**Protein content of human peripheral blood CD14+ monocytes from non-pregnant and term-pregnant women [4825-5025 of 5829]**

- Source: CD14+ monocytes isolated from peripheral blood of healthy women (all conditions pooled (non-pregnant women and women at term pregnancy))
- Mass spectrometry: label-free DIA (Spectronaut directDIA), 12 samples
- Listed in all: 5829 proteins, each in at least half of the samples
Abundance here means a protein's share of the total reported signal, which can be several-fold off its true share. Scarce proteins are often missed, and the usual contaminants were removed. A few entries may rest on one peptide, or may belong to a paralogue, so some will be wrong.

- NAXD (ATP-dependent (S)-NAD(P)H-hydrate dehydratase)  1.1 ppm
- FNDC3A (Fibronectin type-III domain-containing protein 3A)  1.1 ppm
- BTAF1 (TATA-binding protein-associated factor 172)  1.1 ppm
- ADGRE3 (Adhesion G protein-coupled receptor E3)  1.1 ppm
- RAB5IF (GEL complex subunit OPTI)  1.1 ppm
- PHF2 (Lysine-specific demethylase PHF2)  1.1 ppm
- NSUN4 (5-cytosine rRNA methyltransferase NSUN4)  1.1 ppm
- SLC35F5 (Solute carrier family 35 member F5)  1.1 ppm
- SLA (Src-like-adapter)  1.1 ppm
- MFAP1 (Microfibrillar-associated protein 1)  1.1 ppm
- NEDD4L (E3 ubiquitin-protein ligase NEDD4-like)  1.1 ppm
- HACL1 (2-hydroxyacyl-CoA lyase 1)  1.1 ppm
- INTS8 (Integrator complex subunit 8)  1.1 ppm
- TWF1 (Twinfilin-1)  1.1 ppm
- SYNRG (Synergin gamma)  1 ppm
- IGKV3D-20/IGKV3-20 (Immunoglobulin kappa variable 3D-20)  1 ppm
- GP6 (Platelet glycoprotein VI)  1 ppm
- FBXL20 (F-box/LRR-repeat protein 20)  1 ppm
- LAMA2 (Laminin subunit alpha-2)  1 ppm
- CCL5 (C-C motif chemokine 5)  1 ppm
- TRMT1L (tRNA (guanine(27)-N(2))-dimethyltransferase)  1 ppm
- MED22 (Mediator of RNA polymerase II transcription subunit 22)  1 ppm
- TMEM223 (Transmembrane protein 223)  1 ppm
- SMARCAD1 (SWI/SNF-related matrix-associated actin-dependent regulator of chromatin subfamily A containing DEAD/H box 1)  1 ppm
- SP3 (Transcription factor Sp3)  1 ppm
- KIAA0319L (Dyslexia-associated protein KIAA0319-like protein)  1 ppm
- RAB12 (Ras-related protein Rab-12)  1 ppm
- CHML (Rab proteins geranylgeranyltransferase component A 2)  1 ppm
- LBP (Lipopolysaccharide-binding protein)  1 ppm
- GSTM3 (Glutathione S-transferase Mu 3)  1 ppm
- PIGO (GPI ethanolamine phosphate transferase 3, catalytic subunit)  1 ppm
- SULF2 (Extracellular sulfatase Sulf-2)  1 ppm
- IGHV3OR16-9 (Immunoglobulin heavy variable 3/OR16-9 (non-functional))  1 ppm
- POLE4 (DNA polymerase epsilon subunit 4)  1 ppm
- RFX1 (MHC class II regulatory factor RFX1)  1 ppm
- GTF2H2/GTF2H2C (General transcription factor IIH subunit 2)  1 ppm
- CLEC7A (C-type lectin domain family 7 member A)  1 ppm
- CD151 (CD151 antigen)  1 ppm
- PTX3 (Pentraxin-related protein PTX3)  1 ppm
- NUFIP2 (FMR1-interacting protein NUFIP2)  1 ppm
- IGKV2-28/IGKV2D-29/IGKV2D-30/… (Immunoglobulin kappa variable 2-28)  1 ppm
- SETDB1 (Histone-lysine N-methyltransferase SETDB1)  1 ppm
- NOP14 (Nucleolar protein 14)  1 ppm
- CNOT11 (CCR4-NOT transcription complex subunit 11)  0.99 ppm
- MAVS (Mitochondrial antiviral-signaling protein)  0.99 ppm
- RFK (Riboflavin kinase)  0.99 ppm
- SERPINH1 (Serpin H1)  0.99 ppm
- POMK (Protein O-mannose kinase)  0.99 ppm
- KDSR (3-ketodihydrosphingosine reductase)  0.99 ppm
- ABAT (4-aminobutyrate aminotransferase, mitochondrial)  0.99 ppm
- ALG13 (UDP-N-acetylglucosamine transferase subunit ALG13)  0.99 ppm
- TDG (G/T mismatch-specific thymine DNA glycosylase)  0.98 ppm
- LGALS2 (Galectin-2)  0.98 ppm
- FOSL2 (Fos-related antigen 2)  0.98 ppm
- DHRSX (Polyprenol dehydrogenase)  0.98 ppm
- NEU1 (Sialidase-1)  0.98 ppm
- SLC9A9 (Sodium/hydrogen exchanger 9)  0.98 ppm
- NOB1 (RNA-binding protein NOB1)  0.97 ppm
- NCOR2 (Nuclear receptor corepressor 2)  0.97 ppm
- PRKD2 (Serine/threonine-protein kinase D2)  0.97 ppm
- DUS2 (tRNA-dihydrouridine(20) synthase [NAD(P)+]-like)  0.97 ppm
- TOX3/TOX4/TOX (TOX high mobility group box family member 3)  0.97 ppm
- TOM1L2 (TOM1-like protein 2)  0.97 ppm
- BRD2 (Bromodomain-containing protein 2)  0.96 ppm
- TBC1D8 (TBC1 domain family member 8)  0.96 ppm
- CCNH (Cyclin-H)  0.96 ppm
- SUGP2 (SURP and G-patch domain-containing protein 2)  0.96 ppm
- ZYG11B (Protein zyg-11 homolog B)  0.96 ppm
- LETMD1 (LETM1 domain-containing protein 1)  0.95 ppm
- ZBTB7B (Zinc finger and BTB domain-containing protein 7B)  0.95 ppm
- ZFTRAF1 (Zinc finger TRAF-type-containing protein 1)  0.95 ppm
- FCHSD2 (F-BAR and double SH3 domains protein 2)  0.95 ppm
- LSG1 (Large subunit GTPase 1 homolog)  0.95 ppm
- DDX55 (ATP-dependent RNA helicase DDX55)  0.95 ppm
- DNAAF5 (Dynein axonemal assembly factor 5)  0.95 ppm
- SLMAP (Sarcolemmal membrane-associated protein)  0.94 ppm
- GDAP1 (Ganglioside-induced differentiation-associated protein 1)  0.93 ppm
- MT-ATP8 (ATP synthase F(0) complex subunit 8)  0.93 ppm
- MRPL3 (Large ribosomal subunit protein uL3m)  0.93 ppm
- TMEM38B (Trimeric intracellular cation channel type B)  0.93 ppm
- PRUNE1 (Exopolyphosphatase PRUNE1)  0.93 ppm
- HERC5 (E3 ISG15--protein ligase HERC5)  0.93 ppm
- BRMS1 (Breast cancer metastasis-suppressor 1)  0.93 ppm
- APOC1 (Apolipoprotein C-I)  0.92 ppm
- STEEP1 (STING ER exit protein)  0.92 ppm
- RGPD1/RGPD2 (RANBP2-like and GRIP domain-containing protein 1)  0.92 ppm
- BMP2K (BMP-2-inducible protein kinase)  0.92 ppm
- TJAP1 (Tight junction-associated protein 1)  0.92 ppm
- BMS1 (Ribosome biogenesis protein BMS1 homolog)  0.91 ppm
- CCPG1 (Cell cycle progression protein 1)  0.91 ppm
- TIFAB (TRAF-interacting protein with FHA domain-containing protein B)  0.91 ppm
- BSCL2 (Seipin)  0.91 ppm
- SEPTIN5 (Septin-5)  0.91 ppm
- CORO2A (Coronin-2A)  0.9 ppm
- GALNT3 (Polypeptide N-acetylgalactosaminyltransferase 3)  0.9 ppm
- IREB2 (Iron-responsive element-binding protein 2)  0.9 ppm
- CLCN3/CLCN4/CLCN5 (H(+)/Cl(-) exchange transporter 3)  0.9 ppm
- AP5S1 (AP-5 complex subunit sigma-1)  0.9 ppm
- DCP2 (m7GpppN-mRNA hydrolase)  0.9 ppm
- OSBPL3 (Oxysterol-binding protein-related protein 3)  0.9 ppm
- MRPL48 (Large ribosomal subunit protein mL48)  0.9 ppm
- RIPK3 (Receptor-interacting serine/threonine-protein kinase 3)  0.89 ppm
- FAHD2A (Oxaloacetate tautomerase FAHD2A, mitochondrial)  0.89 ppm
- XIAP (E3 ubiquitin-protein ligase XIAP)  0.89 ppm
- DOLPP1 (Dolichyldiphosphatase 1)  0.89 ppm
- RPL29 (Large ribosomal subunit protein eL29)  0.89 ppm
- FN3K (Fructosamine-3-kinase)  0.88 ppm
- NABP2 (SOSS complex subunit B1)  0.88 ppm
- DAXX (Death domain-associated protein 6)  0.88 ppm
- TMEM87B (Transmembrane protein 87B)  0.87 ppm
- NDUFAF4 (NADH dehydrogenase [ubiquinone] 1 alpha subcomplex assembly factor 4)  0.87 ppm
- MPHOSPH6 (M-phase phosphoprotein 6)  0.87 ppm
- METTL7A (Methyltransferase-like protein 7A)  0.87 ppm
- BPHL (Serine hydrolase BPHL)  0.86 ppm
- RAMACL/RAMAC (RNA guanine-N7 methyltransferase-activating subunit-like protein)  0.86 ppm
- UHRF2 (E3 ubiquitin-protein ligase UHRF2)  0.86 ppm
- CHST14 (Carbohydrate sulfotransferase 14)  0.86 ppm
- MED12 (Mediator of RNA polymerase II transcription subunit 12)  0.86 ppm
- FABP5P3 (Putative fatty acid-binding protein 5-like protein 3)  0.86 ppm
- L2HGDH (L-2-hydroxyglutarate dehydrogenase, mitochondrial)  0.86 ppm
- UBAC1 (Ubiquitin-associated domain-containing protein 1)  0.86 ppm
- FHIP1B (FHF complex subunit HOOK-interacting protein 1B)  0.86 ppm
- BPGM (Bisphosphoglycerate mutase)  0.86 ppm
- SLC8B1 (Mitochondrial sodium/calcium exchanger protein)  0.86 ppm
- NDUFAF3 (NADH dehydrogenase [ubiquinone] 1 alpha subcomplex assembly factor 3)  0.86 ppm
- ATP6AP2 (Renin receptor)  0.85 ppm
- RABL2A/RABL2B (Rab-like protein 2A)  0.85 ppm
- WDFY3 (WD repeat and FYVE domain-containing protein 3)  0.85 ppm
- MAOB (Amine oxidase [flavin-containing] B)  0.85 ppm
- BSDC1 (BSD domain-containing protein 1)  0.85 ppm
- SLC9A1 (Sodium/hydrogen exchanger 1)  0.85 ppm
- TMEM164 (Transmembrane protein 164)  0.85 ppm
- ZFP91 (E3 ubiquitin-protein ligase ZFP91)  0.85 ppm
- GTF2H1 (General transcription factor IIH subunit 1)  0.85 ppm
- TRMT1 (tRNA (guanine(26)-N(2))-dimethyltransferase)  0.85 ppm
- NCAPG2 (Condensin-2 complex subunit G2)  0.84 ppm
- OXSM (3-oxoacyl-[acyl-carrier-protein] synthase, mitochondrial)  0.84 ppm
- ARAP3 (Arf-GAP with Rho-GAP domain, ANK repeat and PH domain-containing protein 3)  0.84 ppm
- TBL1Y (F-box-like/WD repeat-containing protein TBL1Y)  0.83 ppm
- RTN4IP1 (NAD(P)H oxidoreductase RTN4IP1, mitochondrial)  0.83 ppm
- OGFOD3 (2-oxoglutarate and iron-dependent oxygenase domain-containing protein 3)  0.83 ppm
- ARFGAP3 (ADP-ribosylation factor GTPase-activating protein 3)  0.83 ppm
- SUPT4H1 (Transcription elongation factor SPT4)  0.83 ppm
- MED9 (Mediator of RNA polymerase II transcription subunit 9)  0.83 ppm
- SLC35C2 (Solute carrier family 35 member C2)  0.83 ppm
- PRDM10 (PR domain zinc finger protein 10)  0.83 ppm
- HSP90AA5P (Putative heat shock protein HSP 90-alpha A5)  0.83 ppm
- ELP4 (Elongator complex protein 4)  0.83 ppm
- SPTBN4 (Spectrin beta chain, non-erythrocytic 4)  0.82 ppm
- CLEC16A (Protein CLEC16A)  0.82 ppm
- GALNT10 (Polypeptide N-acetylgalactosaminyltransferase 10)  0.82 ppm
- IDS (Iduronate 2-sulfatase)  0.82 ppm
- REEP4 (Receptor expression-enhancing protein 4)  0.81 ppm
- PRXL2A (Peroxiredoxin-like 2A)  0.81 ppm
- SLC35B3 (Adenosine 3'-phospho 5'-phosphosulfate transporter 2)  0.81 ppm
- DNMT3A (DNA (cytosine-5)-methyltransferase 3A)  0.81 ppm
- APOE (Apolipoprotein E)  0.81 ppm
- MIDEAS (Mitotic deacetylase-associated SANT domain protein)  0.81 ppm
- DCAF13 (DDB1- and CUL4-associated factor 13)  0.81 ppm
- CR1L (Complement component receptor 1-like protein)  0.81 ppm
- IGFLR1 (IGF-like family receptor 1)  0.81 ppm
- FAM210B (Protein FAM210B, mitochondrial)  0.81 ppm
- ABHD5 (1-acylglycerol-3-phosphate O-acyltransferase ABHD5)  0.8 ppm
- EPC1 (Enhancer of polycomb homolog 1)  0.8 ppm
- KCMF1 (E3 ubiquitin-protein ligase KCMF1)  0.8 ppm
- MBOAT2 (Membrane-bound glycerophospholipid O-acyltransferase 2)  0.8 ppm
- ZC3H13 (Zinc finger CCCH domain-containing protein 13)  0.8 ppm
- ITPRID2 (Protein ITPRID2)  0.8 ppm
- BCR (Breakpoint cluster region protein)  0.79 ppm
- NACC2 (Nucleus accumbens-associated protein 2)  0.79 ppm
- SUMO2 (Small ubiquitin-related modifier 2)  0.79 ppm
- DPM3 (Dolichol-phosphate mannosyltransferase subunit 3)  0.79 ppm
- MAFG (Transcription factor MafG)  0.79 ppm
- EYA3 (Protein phosphatase EYA3)  0.79 ppm
- TBC1D10A (TBC1 domain family member 10A)  0.79 ppm
- CTTN (Src substrate cortactin)  0.79 ppm
- CDC42BPB (Serine/threonine-protein kinase MRCK beta)  0.78 ppm
- SIK3 (Serine/threonine-protein kinase SIK3)  0.78 ppm
- NABP1 (SOSS complex subunit B2)  0.78 ppm
- POT1 (Protection of telomeres protein 1)  0.78 ppm
- RRP1B (Ribosomal RNA processing protein 1 homolog B)  0.78 ppm
- IGHV3-21/IGHV3-74/IGHV3-66/… (Immunoglobulin heavy variable 3-21)  0.78 ppm
- PTPRA (Receptor-type tyrosine-protein phosphatase alpha)  0.78 ppm
- MTG2 (Mitochondrial ribosome-associated GTPase 2)  0.77 ppm
- SPEN (Msx2-interacting protein)  0.77 ppm
- AKR1B10 (Aldo-keto reductase family 1 member B10)  0.77 ppm
- SPC25 (Kinetochore protein Spc25)  0.76 ppm
- CPA4 (Carboxypeptidase A4)  0.76 ppm
- WDR59 (GATOR2 complex protein WDR59)  0.76 ppm
- RIC1 (Guanine nucleotide exchange factor subunit RIC1)  0.76 ppm
- PIK3C2A (Phosphatidylinositol 4-phosphate 3-kinase C2 domain-containing subunit alpha)  0.76 ppm
- GPR35 (G-protein coupled receptor 35)  0.76 ppm
- TSPAN32 (Tetraspanin-32)  0.76 ppm
- TMEM41A (Transmembrane protein 41A)  0.76 ppm
- FAM120B (Constitutive coactivator of peroxisome proliferator-activated receptor gamma)  0.75 ppm
- SLC2A9 (Solute carrier family 2, facilitated glucose transporter member 9)  0.75 ppm
- TNFRSF1B (Tumor necrosis factor receptor superfamily member 1B)  0.75 ppm
- RUNX1 (Runt-related transcription factor 1)  0.75 ppm
- RSF1 (Remodeling and spacing factor 1)  0.75 ppm
- AIDA (Axin interactor, dorsalization-associated protein)  0.75 ppm
- EXOSC5 (Exosome complex component RRP46)  0.74 ppm